At5g44310, Late embryogenesis abundant protein (LEA) family protein, Arabidopsis thaliana

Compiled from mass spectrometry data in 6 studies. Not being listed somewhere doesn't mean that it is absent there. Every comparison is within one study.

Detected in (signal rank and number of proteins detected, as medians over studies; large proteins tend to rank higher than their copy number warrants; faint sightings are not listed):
• seed [rank 75 of 1400 (3 studies, 7 to 900)]
• dry seed [rank 140 of 2800 (1 study)]

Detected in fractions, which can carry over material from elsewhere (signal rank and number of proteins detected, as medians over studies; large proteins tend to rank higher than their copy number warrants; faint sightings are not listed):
• seed, monosomes [rank 160 of 6300 (1 study)]
• seed, polysomes [rank 190 of 5300 (1 study)]

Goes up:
• Cvi-0 vs Col-0, imbibed seeds, polysomal fraction [seeds of Arabidopsis thaliana accession Cvi-0 vs seeds of Arabidopsis thaliana accession Col-0]: 2.3× (n=3)

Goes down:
• YFP-AFP2 overexpression vs dwa1 dwa2 double mutant, both in dwa1 dwa2 background [dry seeds of Arabidopsis thaliana]: 1.8× (n=3)
• 48 h vs 26 h after imbibition [seeds of Arabidopsis thaliana Col-0]: 2.4× (n=3)
• 72 h vs 48 h after imbibition [seeds of Arabidopsis thaliana Col-0]: 1.5× (n=3)
• 48 h white light vs 0 h (etiolated) [whole seedlings of Arabidopsis thaliana Col-0 grown 3 days in the dark]: 5.9× (n=3)
• 72 h white light vs 0 h (etiolated) [whole seedlings of Arabidopsis thaliana Col-0 grown 3 days in the dark]: 3.4× (n=3)
• 96 h white light vs 0 h (etiolated) [whole seedlings of Arabidopsis thaliana Col-0 grown 3 days in the dark]: 5.1× (n=3)